Plasmodium falciparum PF3D7_0602200 MYND-type zinc finger protein, putative

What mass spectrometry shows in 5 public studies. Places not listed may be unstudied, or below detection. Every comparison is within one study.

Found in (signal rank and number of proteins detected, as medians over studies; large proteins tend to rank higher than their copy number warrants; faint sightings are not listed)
asexual blood stage (Plasmodium falciparum with Homo sapiens) — rank 790 of 5900 (1 study)
cultured cells — rank 820 of 3800 (2 studies, 670 to 960)
stage V gametocytes — rank 740 of 2300 (1 study)
cultured cells (Plasmodium falciparum with Homo sapiens) — rank 1400 of 2600 (1 study)
gametocytes — rank 2700 of 4700 (1 study)